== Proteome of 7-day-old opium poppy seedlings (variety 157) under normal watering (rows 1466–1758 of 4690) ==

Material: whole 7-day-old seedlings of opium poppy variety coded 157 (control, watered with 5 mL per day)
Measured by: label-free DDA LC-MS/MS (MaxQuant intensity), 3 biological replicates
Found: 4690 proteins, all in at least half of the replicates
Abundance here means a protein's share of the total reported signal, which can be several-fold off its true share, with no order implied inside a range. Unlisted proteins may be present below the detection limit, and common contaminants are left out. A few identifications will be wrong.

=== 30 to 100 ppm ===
Vesicle-fusing ATPase (C5167_000380) [A0A4Y7KTU0]
C2H2-type domain-containing protein (C5167_000948) [A0A4Y7KY10]
Dolichyl-diphosphooligosaccharide--protein glycosyltransferase subunit 1 (C5167_001080) [A0A4Y7KUE0]
Carboxypeptidase (C5167_001329) [A0A4Y7KYI3]
Uncharacterized protein (C5167_001436) [A0A4Y7KY20]
POTRA domain-containing protein (C5167_001646) [A0A4Y7KX42]
Insulin-degrading enzyme-like 1, peroxisomal (C5167_001669) [A0A4Y7KVY3]
Sacchrp_dh_NADP domain-containing protein (C5167_001804) [A0A4Y7KZ05]
Uncharacterized protein (C5167_001902) [A0A4Y7KZC3]
Asparagine--tRNA ligase (C5167_001936) [A0A4Y7KXW7]
eIF2B_5 domain-containing protein (C5167_002127) [A0A4Y7KZY4]
Agglutinin domain-containing protein (C5167_002331) [A0A4Y7KSN4]
Nicalin (C5167_002544) [A0A4Y7L1K8]
Lysosomal Pro-X carboxypeptidase (C5167_002548) [A0A4Y7KZI9]
Delta-1-pyrroline-5-carboxylate synthase (C5167_002658) [A0A4Y7L290]
FAS1 domain-containing protein (C5167_002685) [A0A4Y7L1G0]
Succinate-semialdehyde dehydrogenase (C5167_002793) [A0A4Y7L2C3]
UBC core domain-containing protein (C5167_002850) [A0A4Y7KZJ9]
ADF-H domain-containing protein (C5167_002863) [A0A4Y7L2U7]
Membrane insertase YidC/Oxa/ALB C-terminal domain-containing protein (C5167_002908) [A0A4Y7L392]
Dihydrolipoamide acetyltransferase component of pyruvate dehydrogenase complex (C5167_003064) [A0A4Y7KZY2]
Glucan endo-1,3-beta-D-glucosidase (C5167_003161) [A0A4Y7L426]
Elongation factor 1-alpha (C5167_003206) [A0A4Y7L3H0]
AAI domain-containing protein (C5167_003440) [A0A4Y7L439]
Exocyst complex component Sec10 (C5167_004507) [A0A4Y7J7S9]
PlsC domain-containing protein (C5167_004544) [A0A4Y7JAZ9]
DNA helicase (C5167_004620) [A0A4Y7JB69]
Glucan endo-1,3-beta-D-glucosidase (C5167_004670) [A0A4Y7J8A2]
Hydroxymethylglutaryl-CoA synthase (C5167_004694) [A0A4Y7JBK3]
Endo-1,3(4)-beta-glucanase (C5167_004723) [A0A4Y7JBZ4]
PHB domain-containing protein (C5167_005127) [A0A4Y7J9J9]
Coatomer subunit zeta (C5167_005273) [A0A4Y7JDZ8]
H15 domain-containing protein (C5167_005484) [A0A4Y7JEW3]
Peptidylprolyl isomerase (C5167_005493) [A0A4Y7JBJ9]
Bet_v_1 domain-containing protein (C5167_005519) [A0A4Y7JBM9]
Nodulin-related protein 1 (C5167_005853) [A0A4Y7JFM1]
PDZ domain-containing protein (C5167_005939) [A0A4Y7JFD3]
RRM domain-containing protein (C5167_006151) [A0A4Y7JGC4]
Peptidylprolyl isomerase (C5167_006442) [A0A4Y7JGG5]
Protein kinase domain-containing protein (C5167_006443) [A0A4Y7JDG1]
Peptidylprolyl isomerase (C5167_006792) [A0A4Y7JIB0]
GRAM domain-containing protein (C5167_006815) [A0A4Y7JI87]
Chalcone synthase (C5167_006883) [A0A4Y7JHR7]
Phenylalanine--tRNA ligase (C5167_006947) [A0A4Y7JI84]
Uncharacterized protein (C5167_007188) [A0A4Y7JJR0]
PKS_ER domain-containing protein (C5167_008012) [A0A4Y7JT94]
Phospho-2-dehydro-3-deoxyheptonate aldolase (C5167_008127) [A0A4Y7JV46]
Phosphate-induced protein 1 (C5167_008154) [A0A4Y7JTQ3]
Uncharacterized protein (C5167_008422) [A0A4Y7JXE9]
Ras-related protein Rab7 (C5167_008480) [A0A4Y7JXS2]
ATP synthase 24 kDa subunit, mitochondrial (C5167_008483) [A0A4Y7JUN9]
S-adenosylmethionine transporter (C5167_008515) [A0A4Y7JW73]
Photosystem II 5 kDa protein, chloroplastic (C5167_008657) [A0A4Y7JZ40]
1,3-beta-glucan synthase (C5167_008818) [A0A4Y7JYJ1]
DJ-1/PfpI domain-containing protein (C5167_008907) [A0A4Y7JZK5]
Small ribosomal subunit protein bS20c (C5167_008995) [A0A4Y7JZ23]
Phytocyanin domain-containing protein (C5167_009031) [A0A4Y7JW96]
Clathrin light chain (C5167_009117) [A0A4Y7JXX1]
Uncharacterized protein (C5167_009242) [A0A4Y7JWU5]
Endoplasmic reticulum transmembrane protein (C5167_009384) [A0A4Y7K066]
Chlorophyll a-b binding protein, chloroplastic (C5167_009549) [A0A4Y7K1L7]
FAS1 domain-containing protein (C5167_009578) [A0A4Y7JXT9]
SufE domain-containing protein (C5167_009634) [A0A4Y7K0U7]
Aldo_ket_red domain-containing protein (C5167_009863) [A0A4Y7K028]
Dehydrin (C5167_010166) [A0A4Y7K2H5]
Serine carboxypeptidase S28 family protein (C5167_010232) [A0A4Y7K0T1]
Uncharacterized protein (C5167_010340) [A0A4Y7K1C7]
PKS_ER domain-containing protein (C5167_010447) [A0A4Y7K351]
40S ribosomal protein S16 (C5167_011013) [A0A4Y7K322]
Uncharacterized protein (C5167_011096) [A0A4Y7K214]
Malectin domain-containing protein (C5167_011389) [A0A4Y7K4E1]
Cupin type-1 domain-containing protein (C5167_011656) [A0A4Y7K3N0]
Small nuclear ribonucleoprotein Sm D2 (C5167_011902) [A0A4Y7I747]
Bulb-type lectin domain-containing protein (C5167_011941) [A0A4Y7IY27]
PAP_fibrillin domain-containing protein (C5167_012297) [A0A4Y7J0Y4]
Structural maintenance of chromosomes protein (C5167_012493) [A0A4Y7J127]
Alba domain-containing protein (C5167_012584) [A0A4Y7J1S7]
Phytocyanin domain-containing protein (C5167_012675) [A0A4Y7J239]
PMEI domain-containing protein (C5167_012833) [A0A4Y7J0L3]
Transmembrane 9 superfamily member (C5167_012978) [A0A4Y7J254]
LysM domain-containing protein (C5167_013043) [A0A4Y7J3H0]
Translation factor GUF1 homolog, mitochondrial (C5167_013128) [A0A4Y7J3E7]
Uncharacterized protein (C5167_013185) [A0A4Y7J0J0]
Methyltransferase (C5167_013322) [A0A4Y7J315]
K Homology domain-containing protein (C5167_013505) [A0A4Y7J4G4]
SCP2 domain-containing protein (C5167_013732) [A0A4Y7J551]
Glycosyltransferase N-terminal domain-containing protein (C5167_013818) [A0A4Y7J4I2]
Expansin-like EG45 domain-containing protein (C5167_013874) [A0A4Y7J2J0]
non-specific serine/threonine protein kinase (C5167_013887) [A0A4Y7J5N8]
Peptidylprolyl isomerase (C5167_013907) [A0A4Y7J5P8]
U2 snRNP auxiliary factor large subunit (C5167_013931) [A0A4Y7J5S8]
NAD(P)H dehydrogenase (quinone) (C5167_013963) [A0A4Y7J4Y6]
4-hydroxy-3-methylbut-2-enyl diphosphate reductase (C5167_013997) [A0A4Y7J2V1]
Amidase domain-containing protein (C5167_014260) [A0A4Y7J6L1]
G domain-containing protein (C5167_014276) [A0A4Y7J6R7]
40S ribosomal protein S16 (C5167_014299) [A0A4Y7J6S7]
Uncharacterized protein (C5167_014561) [A0A4Y7J6M3]
Era-type G domain-containing protein (C5167_014619) [A0A4Y7J3P2]
RRM domain-containing protein (C5167_014641) [A0A4Y7J6W7]
PA domain-containing protein (C5167_014808) [A0A4Y7J8L7]
C2 NT-type domain-containing protein (C5167_014989) [A0A4Y7J4P9]
RNA helicase (C5167_014992) [A0A4Y7J7V6]
Germin-like protein (C5167_015036) [A0A4Y7J963]
Leucine zipper-EF-hand-containing transmembrane protein 1 (C5167_015132) [A0A4Y7J919]
Ribosomal protein L32e (C5167_015204) [A0A4Y7J5C9]
Plasma membrane ATPase (C5167_015260) [A0A4Y7J5I1]
Eukaryotic translation initiation factor 3 30 kDa subunit (C5167_015325) [A0A4Y7J5Q8]
AMP-binding domain-containing protein (C5167_015408) [A0A4Y7J7T7]
Glutamine amidotransferase type-1 domain-containing protein (C5167_015527) [A0A4Y7J9F0]
Terpene cyclase/mutase family member (C5167_015706) [A0A4Y7JA85]
Cysteine desulfurase (C5167_016980) [A0A4Y7IM73]
Protein disulfide-isomerase (C5167_017126) [A0A4Y7ILN9]
Importin subunit alpha (C5167_017132) [A0A4Y7IML2]
Uncharacterized protein (C5167_017139) [A0A4Y7ILV4]
Glutamyl-tRNA synthetase (C5167_017171) [A0A4Y7IM03]
S-adenosylmethionine synthetase N-terminal domain-containing protein (C5167_017178) [A0A4Y7IKW0]
Glutamyl-tRNA synthetase (C5167_017274) [A0A4Y7IL80]
4-diphosphocytidyl-2C-methyl-D-erythritol synthase (C5167_017470) [A0A4Y7IJI1]
Lipase_GDSL domain-containing protein (C5167_017506) [A0A4Y7INM4]
RRM domain-containing protein (C5167_017530) [A0A4Y7IJN7]
Protein kinase domain-containing protein (C5167_017590) [A0A4Y7IKD1]
Fe2OG dioxygenase domain-containing protein (C5167_017894) [A0A4Y7IMW9]
VOC domain-containing protein (C5167_018069) [A0A4Y7IL73]
RRM domain-containing protein (C5167_018114) [A0A4Y7IZ01]
Uncharacterized protein (C5167_018139) [A0A4Y7IPQ8]
Glutathione hydrolase (C5167_018503) [A0A4Y7IN25]
Acid phosphatase (C5167_018504) [A0A4Y7IMG1]
Uncharacterized protein (C5167_018505) [A0A4Y7IMG2]
ER membrane protein complex subunit 1 (C5167_018705) [A0A4Y7IS05]
Translation machinery associated TMA7 (C5167_018778) [A0A4Y7IN89]
Single-stranded DNA-binding protein (C5167_018837) [A0A4Y7IRJ2]
PIFI-like Ig-like domain-containing protein (C5167_018867) [A0A4Y7INI2]
Fructose-bisphosphate aldolase (C5167_018936) [A0A4Y7ISN2]
GrpE protein homolog (C5167_019038) [A0A4Y7IR45]
Thioredoxin domain-containing protein (C5167_019144) [A0A4Y7IRG6]
Uncharacterized protein (C5167_019443) [A0A4Y7IUA8]
40S ribosomal protein S7 (C5167_019563) [A0A4Y7ITM3]
Abhydrolase_2 domain-containing protein (C5167_019571) [A0A4Y7IUH8]
Uncharacterized protein (C5167_020289) [A0A4Y7IWT8]
HECT-type E3 ubiquitin transferase (C5167_020406) [A0A4Y7ISX8]
Methylmalonate-semialdehyde dehydrogenase (CoA acylating) (C5167_020412) [A0A4Y7IX51]
FGGY_C domain-containing protein (C5167_020495) [A0A4Y7IWF4]
Malate dehydrogenase (C5167_020617) [A0A4Y7IXH2]
Calmodulin (C5167_020686) [A0A4Y7IWU0]
Uncharacterized protein (C5167_020704) [A0A4Y7IWZ7]
Imidazoleglycerol-phosphate dehydratase (C5167_020763) [A0A4Y7ITY4]
Pyrroline-5-carboxylate reductase (C5167_020824) [A0A4Y7IU22]
Glutaredoxin domain-containing protein (C5167_020886) [A0A4Y7IWC3]
NAD(P)-bd_dom domain-containing protein (C5167_020985) [A0A4Y7IYI1]
Rapid alkalinization factor 1 (C5167_021074) [A0A4Y7IYS3]
Phospholipase D (C5167_021364) [A0A4Y7IVN2]
Translocon-associated protein subunit beta (C5167_022034) [A0A4Y7JKH4]
Acetyl-coenzyme A synthetase (C5167_022194) [A0A4Y7JH68]
Pyruvate dehydrogenase E1 component subunit beta (C5167_022305) [A0A4Y7JHK0]
Non-specific serine/threonine protein kinase (C5167_022666) [A0A4Y7JMH1]
Protein CHUP1, chloroplastic (C5167_022969) [A0A4Y7JMK7]
TPR_REGION domain-containing protein (C5167_023014) [A0A4Y7JJJ6]
Glucan endo-1,3-beta-D-glucosidase (C5167_023188) [A0A4Y7JK42]
Glycosyl transferase family 3 domain-containing protein (C5167_023309) [A0A4Y7JNC5]
Uncharacterized protein (C5167_023509) [A0A4Y7JNX8]
Clu domain-containing protein (C5167_023638) [A0A4Y7JPJ8]
Carboxypeptidase (C5167_023651) [A0A4Y7JMU9]
Aspartate aminotransferase (C5167_023674) [A0A4Y7JPG2]
AAI domain-containing protein (C5167_023729) [A0A4Y7JPP0]
Phytocyanin domain-containing protein (C5167_023775) [A0A4Y7JQR9]
Actin-related protein 4 (C5167_023943) [A0A4Y7JQE9]
Alkaline/neutral invertase (C5167_024217) [A0A4Y7JMX0]
Tr-type G domain-containing protein (C5167_024329) [A0A4Y7JRX0]
Uncharacterized protein (C5167_024374) [A0A4Y7JRH8]
UDP-glucose:glycoprotein glucosyltransferase (C5167_024401) [A0A4Y7JRJ2]
Expansin (C5167_024769) [A0A4Y7JSV4]
LEA_2 domain-containing protein (C5167_024856) [A0A4Y7JSS9]
Lipase_GDSL domain-containing protein (C5167_024961) [A0A4Y7JT32]
Clp R domain-containing protein (C5167_025015) [A0A4Y7JQ86]
DUF538 domain-containing protein (C5167_025131) [A0A4Y7JTI7]
Coatomer subunit delta (C5167_025268) [A0A4Y7JTY9]
Aldedh domain-containing protein (C5167_025561) [A0A4Y7JVK0]
Uncharacterized protein (C5167_025738) [A0A4Y7JW87]
Lactamase_B domain-containing protein (C5167_025888) [A0A4Y7JTX5]
AB hydrolase-1 domain-containing protein (C5167_031378) [A0A4Y7K5D0]
Cupin type-1 domain-containing protein (C5167_031422) [A0A4Y7K480]
Oxidored_q6 domain-containing protein (C5167_031494) [A0A4Y7K7Q3]
Germin-like protein (C5167_031659) [A0A4Y7K8Q6]
Uncharacterized protein (C5167_031924) [A0A4Y7K5L1]
RRM domain-containing protein (C5167_032032) [A0A4Y7K7Z6]
Inhibitor I9 domain-containing protein (C5167_032078) [A0A4Y7K814]
AA_kinase domain-containing protein (C5167_032300) [A0A4Y7KB56]
RRM domain-containing protein (C5167_032500) [A0A4Y7K7Q7]
Nucleoporin Nup133/Nup155-like N-terminal domain-containing protein (C5167_032831) [A0A4Y7KBI2]
TOG domain-containing protein (C5167_033047) [A0A4Y7KC35]
Aspartyl aminopeptidase (C5167_033162) [A0A4Y7KDD6]
Transmembrane 9 superfamily member (C5167_033348) [A0A4Y7KE20]
Protein TIC 100 (C5167_033788) [A0A4Y7KF37]
Phosphoserine aminotransferase (C5167_033885) [A0A4Y7KFP1]
Fe-S cluster assembly factor HCF101, chloroplastic (C5167_034864) [A0A4Y7KI68]
Inositol-tetrakisphosphate 1-kinase (C5167_035026) [A0A4Y7KIX8]
Uncharacterized protein (C5167_035092) [A0A4Y7KEZ9]
Acyl carrier protein (C5167_035151) [A0A4Y7KJ65]
Uncharacterized protein (C5167_035169) [A0A4Y7KGM2]
SOUL heme-binding protein (C5167_035226) [A0A4Y7KIQ1]
TPT domain-containing protein (C5167_036425) [A0A4Y7I5W5]
ribose-phosphate diphosphokinase (C5167_036778) [A0A4Y7I4M6]
OBG-type G domain-containing protein (C5167_036818) [A0A4Y7I4R1]
Fn3_like domain-containing protein (C5167_036946) [A0A4Y7I527]
Uncharacterized protein (C5167_036978) [A0A4Y7I8S2]
Alba domain-containing protein (C5167_037075) [A0A4Y7I9Q6]
Proline iminopeptidase (C5167_037389) [A0A4Y7I9P6]
PNP_UDP_1 domain-containing protein (C5167_037781) [A0A4Y7I9X7]
Uncharacterized protein (C5167_037871) [A0A4Y7IB20]
Uncharacterized protein (C5167_037910) [A0A4Y7IBD1]
Dehydrin (C5167_038002) [A0A4Y7IB73]
Cytochrome P450 (C5167_038349) [A0A4Y7ID92]
GBF-interacting protein 1 N-terminal domain-containing protein (C5167_038397) [A0A4Y7IDE2]
Plug_translocon domain-containing protein (C5167_038405) [A0A4Y7I954]
NAD(P)H-hydrate epimerase (C5167_038552) [A0A4Y7ICT3]
Phosphatidylinositol-specific phospholipase C X domain-containing protein (C5167_038621) [A0A4Y7I9R1]
Outer envelope pore protein 21, chloroplastic (C5167_038715) [A0A4Y7IDP3]
Plant intracellular Ras-group-related LRR protein 4 (C5167_038724) [A0A4Y7IDC0]
CSC1/OSCA1-like 7TM region domain-containing protein (C5167_038813) [A0A4Y7IAK4]
DUF2996 domain-containing protein (C5167_038914) [A0A4Y7IE00]
PKS_ER domain-containing protein (C5167_039378) [A0A4Y7IG73]
Single-stranded DNA binding protein Ssb-like OB fold domain-containing protein (C5167_039572) [A0A4Y7IGR5]
WD_REPEATS_REGION domain-containing protein (C5167_039642) [A0A4Y7IG07]
Serine/threonine-protein phosphatase 5 (C5167_039706) [A0A4Y7ICV7]
RRM domain-containing protein (C5167_039891) [A0A4Y7IGY9]
Histidinol dehydrogenase (C5167_040026) [A0A4Y7IHY9]
Eukaryotic translation initiation factor 3 subunit E (C5167_040071) [A0A4Y7IE47]
Uncharacterized protein (C5167_040200) [A0A4Y7IE86]
Glutaredoxin-dependent peroxiredoxin (C5167_040303) [A0A4Y7IIS4]
Ribosomal_L18_c domain-containing protein (C5167_040674) [A0A4Y7IJU6]
PKS_ER domain-containing protein (C5167_040726) [A0A4Y7IFU4]
Uncharacterized protein (C5167_040958) [A0A4Y7IKM4]
Bet_v_1 domain-containing protein (C5167_040969) [A0A4Y7IGI5]
XendoU domain-containing protein (C5167_041042) [A0A4Y7IK46]
Plastid lipid-associated protein/fibrillin conserved domain-containing protein (C5167_041123) [A0A4Y7IKB1]
Ubiquitin-like protease family profile domain-containing protein (C5167_042300) [A0A4Y7L5R7]
Ribosomal_L19e domain-containing protein (C5167_042630) [A0A4Y7L7A5]
Helicase ATP-binding domain-containing protein (C5167_042681) [A0A4Y7L6N2]
Uncharacterized protein (C5167_042822) [A0A4Y7L790]
Uncharacterized protein (C5167_042918) [A0A4Y7L6S2]
Phytocyanin domain-containing protein (C5167_043048) [A0A4Y7L8G7]
Ubiquitin carboxyl-terminal hydrolase (C5167_043108) [A0A4Y7L4R2]
Single-stranded DNA binding protein Ssb-like OB fold domain-containing protein (C5167_043182) [A0A4Y7L6P6]
TPR_REGION domain-containing protein (C5167_043280) [A0A4Y7L7S2]
TPR_REGION domain-containing protein (C5167_043354) [A0A4Y7L808]
Signal recognition particle receptor subunit beta (C5167_043730) [A0A4Y7L6J1]
Aminotran_1_2 domain-containing protein (C5167_043756) [A0A4Y7L916]
Peptidase M1 alanyl aminopeptidase C-terminal domain-containing protein (C5167_043769) [A0A4Y7L979]
Procollagen-proline 4-dioxygenase (C5167_043876) [A0A4Y7LAU9]
Chalcone-flavonone isomerase family protein (C5167_044520) [A0A4Y7LCL1]
DUF7148 domain-containing protein (C5167_044935) [A0A4Y7LBU8]
Peroxidase (C5167_045311) [A0A4Y7LAG3]
Formyl_trans_N domain-containing protein (C5167_045318) [A0A4Y7LCW9]
GOLD domain-containing protein (C5167_045454) [A0A4Y7LES0]
L-ascorbate oxidase (C5167_045462) [A0A4Y7LET0]
Ribosomal protein (C5167_045653) [A0A4Y7LEA6]
FAD-binding PCMH-type domain-containing protein (C5167_045794) [A0A4Y7LEQ0]
t-SNARE coiled-coil homology domain-containing protein (C5167_046273) [A0A4Y7LGZ9]
Mitogen-activated protein kinase (C5167_046360) [A0A4Y7LDJ9]
Leuk-A4-hydro_C domain-containing protein (C5167_046602) [A0A4Y7LE82]
1,4-alpha-glucan branching enzyme (C5167_046684) [A0A4Y7LHA6]
Protein NPG1 (C5167_046696) [A0A4Y7LI86]
Eukaryotic translation initiation factor 3 subunit C (C5167_046775) [A0A4Y7LGB6]
UBC core domain-containing protein (C5167_046900) [A0A4Y7LGP2]
LEA_2 domain-containing protein (C5167_046922) [A0A4Y7LJ40]
NADH dehydrogenase [ubiquinone] 1 alpha subcomplex subunit 6 (C5167_047437) [A0A4Y7LJK4]
ABC transporter domain-containing protein (C5167_047463) [A0A4Y7LJM9]
Starch synthase, chloroplastic/amyloplastic (C5167_047547) [A0A4Y7LJ82]
Carboxypeptidase (C5167_047778) [A0A4Y7LHM1]
NAD(P)H-quinone oxidoreductase subunit N, chloroplastic (C5167_047891) [A0A4Y7LKV3]
SLH domain-containing protein (C5167_048040) [A0A4Y7KKF4]
AAA domain-containing protein (C5167_048152) [A0A4Y7KJW6]
PCI domain-containing protein (C5167_048385) [A0A4Y7KLE4]
SRP54 domain-containing protein (C5167_048410) [A0A4Y7KJA7]
Acetyl-CoA carboxytransferase (C5167_048480) [A0A4Y7KM27]
C2 domain-containing protein (C5167_048505) [A0A4Y7KMC4]
Fe2OG dioxygenase domain-containing protein (C5167_048577) [A0A4Y7KJQ6]
Cupin type-1 domain-containing protein (C5167_048617) [A0A4Y7KLU8]
arginase (C5167_048804) [A0A4Y7KN59]
IF3_C domain-containing protein (C5167_049105) [A0A4Y7KL88]
diacylglycerol kinase (C5167_049208) [A0A4Y7KLK2]
PHB domain-containing protein (C5167_049371) [A0A4Y7KNI0]
CAAD domain-containing protein (C5167_049509) [A0A4Y7KPI9]
t-SNARE coiled-coil homology domain-containing protein (C5167_049572) [A0A4Y7KML2]
Malate dehydrogenase (C5167_049764) [A0A4Y7KPL9]
Mg-protoporphyrin IX chelatase (C5167_049780) [A0A4Y7KQS2]
Auxin transport protein BIG (C5167_050201) [A0A4Y7KRD6]
Uncharacterized protein (C5167_050202) [A0A4Y7KPF1]
Methionine aminopeptidase (C5167_050288) [A0A4Y7KQZ1]
Uncharacterized protein (C5167_050569) [A0A4Y7KT93]
ABC transporter domain-containing protein (C5167_050789) [A0A4Y7KR32]
MAR-binding filament-like protein 1-1 (C5167_050820) [A0A4Y7KR81]
Non-specific lipid-transfer protein (nsLTP) [V9MME9]